## Acinetobacter baumannii A7M90_04760 EsvE2

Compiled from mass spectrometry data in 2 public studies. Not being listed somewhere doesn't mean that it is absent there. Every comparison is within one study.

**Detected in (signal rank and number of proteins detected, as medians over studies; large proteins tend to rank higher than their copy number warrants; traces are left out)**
cultured cells	#1100 of 1800 (1 study)

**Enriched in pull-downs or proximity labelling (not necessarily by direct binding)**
1x MIC photoaffinity probe with UV vs DMSO control without probe [Acinetobacter baumannii ATCC 17978 cultures, streptavidin pull-downs after photoaffinity labelling]: quantified only in 1x probe (n=4)
1x MIC photoaffinity probe with UV vs the same probe without UV [Acinetobacter baumannii ATCC 17978 cultures, streptavidin pull-downs after photoaffinity labelling]: quantified only in 1x probe (n=4)